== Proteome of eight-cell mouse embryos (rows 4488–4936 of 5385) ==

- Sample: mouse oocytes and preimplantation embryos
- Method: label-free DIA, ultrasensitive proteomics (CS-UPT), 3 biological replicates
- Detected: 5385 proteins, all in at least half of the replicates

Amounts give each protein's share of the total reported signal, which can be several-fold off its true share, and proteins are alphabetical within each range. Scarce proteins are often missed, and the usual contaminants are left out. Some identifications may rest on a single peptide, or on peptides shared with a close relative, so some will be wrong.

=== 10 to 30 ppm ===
- Abhd5 [Q9DBL9]
- Acap2 [Q6ZQK5]
- Agr3 [Q8R3W7]
- Anapc4 [Q91W96]
- Anxa4 [P97429]
- Arhgap18 [Q8K0Q5]
- Arhgef18 [Q6P9R4]
- Arhgef39 [Q66JY6]
- Bcas2 [Q9D287]
- Bccip [Q9CWI3]
- Bnip3 [O55003]
- Brd3 [Q8K2F0]
- Brd8 [Q8R3B7]
- Btbd10 [Q80X66]
- Btg4 [O70552]
- Cbfb [Q08024]
- Ccnt2 [Q7TQK0]
- Cdip1 [Q9DB75]
- Cks1b [P61025]
- Cldn4 [O35054]
- Cnnm2 [Q3TWN3]
- Cnpy2 [Q9QXT0]
- Crebbp [P45481]
- Csnk1g1 [Q8BTH8]
- Dbr1 [Q923B1]
- Ddx11 [Q6AXC6]
- Dgke [Q9R1C6]
- Eif4g3 [Q80XI3]
- Ergic1 [Q9DC16]
- Eri1 [Q7TMF2]
- F8a1 [Q00558]
- FAM120A [Q6A0A9]
- Fam210a [Q8BGY7]
- Fbxo9 [Q8BK06]
- Fdx1 [P46656]
- Foxj3 [Q8BUR3]
- Golga3 [P55937]
- Gtf2e1 [Q9D0D5]
- Hif1an [Q8BLR9]
- Hps3 [Q91VB4]
- Hrob [Q32P12]
- Hykk [Q5U5V2]
- Ift25 [Q9D6H2]
- Ints6 [Q6PCM2]
- Krt18 [P05784]
- L1td1 [Q587J6]
- Lemd2 [Q6DVA0]
- Lyrm7 [Q9DA03]
- Man1a2 [P39098]
- Mapre3 [Q6PER3]
- Mettl16 [Q9CQG2]
- Mettl3 [Q8C3P7]
- Mettl6 [Q8BVH9]
- Mgrn1 [Q9D074]
- Mms22l [B1AUR6]
- Mtcl2 [E1U8D0]
- Mtmr3 [Q8K296]
- Mtmr4 [Q91XS1]
- Naaa [Q9D7V9]
- Ndufa11 [Q9D8B4]
- Ndufab1 [Q9CR21]
- Nit1 [Q8VDK1]
- Nkap [Q9D0F4]
- Nqo2 [Q9JI75]
- Parvb [Q9ES46]
- Pex12 [Q8VC48]
- Pfkfb1 [P70266]
- Phc2 [Q9QWH1]
- Pigo [Q9JJI6]
- Pinx1 [Q9CZX5]
- Pkp3 [Q9QY23]
- Plbd1 [Q8VCI0]
- Pmvk [Q9D1G2]
- Pole [Q9WVF7]
- Polm [Q9JIW4]
- Polr3c [Q9D483]
- Ppp1r2 [Q9DCL8]
- Ppp3ca [P63328]
- Ppp4c [P97470]
- Prkab1 [Q9R078]
- Prkdc [P97313]
- Ptk2 [P34152]
- Ranbp17 [Q99NF8]
- Rbm33 [Q9CXK9]
- Rbpj [P31266]
- Rcl1 [Q9JJT0]
- Rest [Q8VIG1]
- Rnaseh1 [O70338]
- Sdc1 [P18828]
- Sesn2 [P58043]
- Sft2d3 [Q9CSV6]
- Slmap [Q3URD3]
- Snx1 [Q9WV80]
- Stard10 [Q9JMD3]
- Sts [P50427]
- Synrg [Q5SV85]
- Taf5 [Q8C092]
- Taf6 [Q62311]
- Taf9 [Q8VI33]
- Tars3 [Q8BLY2]
- Tbce [Q8CIV8]
- Tex19.2 [Q9D5S1]
- Thoc7 [Q7TMY4]
- Tmem72 [Q8C3K5]
- Tom1l1 [Q923U0]
- Tppp3 [Q9CRB6]
- Trmt10a [Q8C1Z8]
- Tsc1 [Q9EP53]
- Tubal3 [Q3UX10]
- Ubqln2 [Q9QZM0]
- Unk [Q8BL48]
- Vkorc1l1 [Q6TEK5]
- Vps36 [Q91XD6]
- Washc3 [Q9CR27]
- Wdr12 [Q9JJA4]
- Wdr4 [Q9EP82]
- Wdr53 [Q9DB94]
- Wiz [O88286]
- Ythdc2 [B2RR83]
- Zfyve1 [Q810J8]

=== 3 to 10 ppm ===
- Aagab [Q8R2R3]
- Aamdc [Q8R0P4]
- Acaca [Q5SWU9]
- Adnp [Q9Z103]
- Aen [Q9CZI9]
- Agap3 [Q8VHH5]
- Als2 [Q920R0]
- Amot [Q8VHG2]
- Ankrd13a [Q80UP5]
- Apba1 [B2RUJ5]
- Aph1c [Q9DCZ9]
- Aplp2 [Q06335]
- Arhgap11a [Q80Y19]
- Arhgap21 [Q6DFV3]
- Arhgef1 [Q61210]
- Arhgef10l [A2AWP8]
- Arl6 [O88848]
- Arln [Q99M08]
- Atf7ip [Q7TT18]
- Atp11b [Q6DFW5]
- Atp13a1 [Q9EPE9]
- Atpsckmt [Q9D1Z3]
- Atrn [Q9WU60]
- Basp1 [Q91XV3]
- Bckdk [O55028]
- Becn2 [P0DM65]
- Bicd2 [Q921C5]
- Bmi1 [P25916]
- Bora [Q8BS90]
- Bud13 [Q8R149]
- Bud31 [Q6PGH1]
- Camlg [P49070]
- Caprin2 [Q05A80]
- Casp2 [P29594]
- Ccdc137 [Q8R0K4]
- Ccdc59 [Q8R2N0]
- Cd9 [P40240]
- Cdc27 [A2A6Q5]
- Cdc42ep4 [Q9JM96]
- Cdk12 [Q14AX6]
- Cetn2 [Q9R1K9]
- Cfap410 [Q8C6G1]
- Chaf1a [Q9QWF0]
- Chmp4c [Q9D7F7]
- Cldn15 [Q9Z0S5]
- Clic1 [Q9Z1Q5]
- Clk1 [P22518]
- Cmc4 [Q61908]
- Cmss1 [Q9CZT6]
- Cnpy4 [Q8BQ47]
- Col6a5 [A6H584]
- Coq4 [Q8BGB8]
- Cox16 [Q9CR63]
- Cox7c [P17665]
- Cry1 [P97784]
- Dalrd3 [Q6PJN8]
- Dapk3 [O54784]
- Dbndd1 [Q9CZ00]
- Dcp2 [Q9CYC6]
- Ddah2 [Q99LD8]
- Dhx32 [Q8BZS9]
- Dhx33 [Q80VY9]
- Dhx8 [A2A4P0]
- Diaph3 [Q9Z207]
- Dmxl2 [Q8BPN8]
- Dnmt3b [O88509]
- Dpf3 [P58269]
- Dus3l [Q91XI1]
- Dynlt1 [P51807]
- Ecd [Q9CS74]
- Eci2 [Q9WUR2]
- Ehbp1 [Q69ZW3]
- Emb [P21995]
- Epb41l1 [Q9Z2H5]
- Epn1 [Q80VP1]
- Eppk1 [Q8R0W0]
- Erf [P70459]
- Exog [Q8C163]
- Fam117b [Q3U3E2]
- Fbxo42 [Q6PDJ6]
- Fchsd1 [Q6PFY1]
- Fech [P22315]
- Fkbp6 [Q91XW8]
- Flcn [Q8QZS3]
- Fmo3 [P97501]
- Fmo5 [P97872]
- Fndc3a [Q8BX90]
- Fpgt [G5E8F4]
- Frmd8 [Q3UFK8]
- Fsaf1 [Q8CIL4]
- Gamt [O35969]
- Gan [Q8CA72]
- Gatad2a [Q8CHY6]
- Gid8 [Q9D7M1]
- Gigyf1 [Q99MR1]
- Gimap5/Gimap3 [Q8BWF2]
- Gle1 [Q8R322]
- Glipr2 [Q9CYL5]
- Glmp [Q9JHJ3]
- Gopc [Q8BH60]
- Gpatch4 [Q3TFK5]
- Gpbp1 [Q6NXH3]
- Gprc5c [Q8K3J9]
- Grb7 [Q03160]
- Gtf2h1 [Q9DBA9]
- Gxylt1 [Q3UHH8]
- Herpud2 [Q9JJC9]
- Hip1 [Q8VD75]
- Hjurp [Q6PG16]
- Hmgn2 [P09602]
- Hmmr [Q00547]
- Hnrnph2 [P70333]
- Hsd3b1 [P24815]
- Hsf1 [P38532]
- Iba57 [Q8CAK1]
- Idh2 [P54071]
- Idi1 [P58044]
- Ilk [O55222]
- Impact [O55091]
- Ino80c [Q8BHA0]
- Ints4 [Q8CIM8]
- Irf2bp1 [Q8R3Y8]
- Isg20l2 [Q3U1G5]
- Izumo1r [Q9EQF4]
- Jak1 [P52332]
- Jtb [O88824]
- Kat7 [Q5SVQ0]
- Kcnh3 [Q9WVJ0]
- Kct2 [Q8K201]
- Kdm4a [Q8BW72]
- Klc1 [O88447]
- Kyat1 [Q8BTY1]
- Ldlrap1 [Q8C142]
- Limd2 [Q8BGB5]
- Limk1 [P53668]
- Lpcat4 [Q6NVG1]
- Lpgat1 [Q91YX5]
- Lrba [Q9ESE1]
- LRWD1 [Q8BUI3]
- M6pr [P24668]
- Man2a1 [P27046]
- Marchf7 [Q9WV66]
- Marf1 [Q8BJ34]
- Mbd3 [Q9Z2D8]
- Mcrip2 [Q9CQB2]
- Meaf6 [Q2VPQ9]
- Med22 [Q62276]
- Mest [Q07646]
- Mga [A2AWL7]
- Mgmt [P26187]
- Mitd1 [Q8VDV8]
- Mkln1 [O89050]
- Mllt10 [O54826]
- Mlst8 [Q9DCJ1]
- Mmaa [Q8C7H1]
- Mocs2 [Q9Z223]
- Morf4l1 [P60762]
- Mpp1 [P70290]
- Mrfap1 [Q9CQL7]
- Mrpl1 [Q99N96]
- Mrpl16 [Q99N93]
- Mrpl2 [Q9D773]
- Mrpl33 [Q9CQP0]
- Mrpl48 [Q8JZS9]
- Mrpl50 [Q8VDT9]
- Mrpl9 [Q99N94]
- Mrps11 [Q9DCA2]
- Mrps2 [Q924T2]
- Msantd2 [Q6NZR2]
- Mtdh [Q80WJ7]
- Mtfr1 [Q99MB2]
- Mvb12b [Q6KAU4]
- Mvd [Q99JF5]
- Myadm [O35682]
- Naf1 [Q3UMQ8]
- Ncbp3 [Q8BZR9]
- Nek7 [Q9ES74]
- Ngrn [Q99KS2]
- Nhsl3 [A2A7S8]
- Nkiras1 [Q8CEC5]
- Nkiras2 [Q9CR56]
- Nobox [Q8VIH1]
- Nudt17 [Q9CWD3]
- Nudt2 [P56380]
- Osbpl6 [Q8BXR9]
- Otud3 [B1AZ99]
- Pard6b [Q9JK83]
- Pcgf1 [Q8R023]
- Pde1b [Q01065]
- Pgam2 [O70250]
- Phax [Q9JJT9]
- Pias4 [Q9JM05]
- Piwil2 [Q8CDG1]
- Pkn2 [Q8BWW9]
- Pkp4 [Q68FH0]
- Plcd1 [Q8R3B1]
- Plcg1 [Q62077]
- Plekhg5 [Q66T02]
- Plod1 [Q9R0E2]
- Plod3 [Q9R0E1]
- Pnpla6 [Q3TRM4]
- Pogz [Q8BZH4]
- Pole4 [Q9CQ36]
- Polr2i [P60898]
- Polr3b [P59470]
- Polr3f [Q921X6]
- Pou5f1 [P20263]
- Prr11 [Q8BHE0]
- Psmg4 [P0C7N9]
- Psrc1 [Q9D0P7]
- Ptprj [Q64455]
- Pum2 [Q80U58]
- Pxk [Q8BX57]
- Q3TQI7, Splicing factor C9orf78 homolog
- Q6PIU9, Uncharacterized protein FLJ45252 homolog
- Q91Z58, Uncharacterized protein C6orf132 homolog
- Qki [Q9QYS9]
- Rab3ip [Q68EF0]
- Rad51ap1 [Q8C551]
- Rai14 [Q9EP71]
- Rassf5 [Q5EBH1]
- Rbpms [Q9WVB0]
- Rcn2 [Q8BP92]
- Rdh13 [Q8CEE7]
- Reep1 [Q8BGH4]
- Resf1 [Q5DTW7]
- Rhob [P62746]
- Rhoc [Q62159]
- Ric8a [Q3TIR3]
- Rmc1 [Q8VC42]
- Rmnd5a [Q80YQ8]
- Rnft1 [Q9DCN7]
- Rngtt [O55236]
- RO60 [O08848]
- rp9 [P97762]
- Rprd2 [Q6NXI6]
- Rras [P10833]
- Rtn1 [Q8K0T0]
- Rusf1 [Q91W34]
- Rwdd4 [Q9CPR1]
- Rybp [Q8CCI5]
- Saal1 [Q9D2C2]
- Sap30 [O88574]
- Satb2 [Q8VI24]
- Scrn3 [Q3TMH2]
- Sec24a [Q3U2P1]
- Selenoi [Q80TA1]
- Serpine2 [Q07235]
- Setd1a [E9PYH6]
- Setx [A2AKX3]
- Sfr1 [Q8BP27]
- Sft2d2 [Q8VD57]
- Sgo2a [Q7TSY8]
- Shc1 [P98083]
- Shoc2 [O88520]
- Sirt6 [P59941]
- Skp2 [Q9Z0Z3]
- Slc4a11 [A2AJN7]
- Slc9a1 [Q61165]
- Slu7 [Q8BHJ9]
- Smg9 [Q9DB90]
- Smn1 [P97801]
- Smug1 [Q6P5C5]
- Snrnp27 [Q8K194]
- Sntb2 [Q61235]
- Snx6 [Q6P8X1]
- Sos1 [Q62245]
- Sp2 [Q9D2H6]
- Sp6 [Q9ESX2]
- Spry2 [Q9QXV8]
- Sptlc2 [P97363]
- Sqstm1 [Q64337]
- Sri [Q6P069]
- Ss18 [Q62280]
- Styk1 [Q6J9G1]
- Taco1 [Q8K0Z7]
- Tbc1d20 [Q9D9I4]
- Tbc1d25 [A1A5B6]
- Tefm [Q5SSK3]
- Tep1 [P97499]
- Tgoln1/Tgoln2 [Q62313]
- Timm10b [Q9WV96]
- Timm22 [Q9CQ85]
- Tinf2 [Q9QXG9]
- Tipin [Q91WA1]
- Tk1 [P04184]
- Tle3 [Q08122]
- Tmcc2 [Q80W04]
- Tmem175 [Q9CXY1]
- Tmem214 [Q8BM55]
- Tmem9b [Q9JJR8]
- Tmod2 [Q9JKK7]
- Tmtc4 [Q8BG19]
- Toe1 [Q9D2E2]
- Trim24 [Q64127]
- Trim27 [Q62158]
- Trmt1l [A2RSY6]
- Trmt2a [Q8BNV1]
- Trmt6 [Q8CE96]
- Trmt61a [Q80XC2]
- Tsc22d1 [P62500]
- Ttc39b [Q8BYY4]
- Tubgcp2 [Q921G8]
- Txndc15 [Q6P6J9]
- Txnrd2 [Q9JLT4]
- Ube2d1 [P61080]
- Urb1 [Q571H0]
- Usp1 [Q8BJQ2]
- Usp38 [Q8BW70]
- Utp23 [Q9CX11]
- Vps18 [Q8R307]
- Wasf1 [Q8R5H6]
- Wdfy1 [E9Q4P1]
- Wdr55 [Q9CX97]
- Wipf1 [Q8K1I7]
- Wnk3 [Q80XP9]
- Zc3h13 [E9Q784]
- Zc3h8 [Q9JJ48]
- Zcchc10 [Q9CX48]
- Zfp91 [Q62511]
- Zfyve21 [Q8VCM3]
- Zmat2 [Q9CPW7]
- Znf106 [O88466]
- Znf592 [Q8BHZ4]
- Zng1 [Q8VEH6]
- Znhit6 [Q3UFB2]
- Zswim1 [Q9CWV7]
- Zwint [Q9CQU5]
- Zyx [Q62523]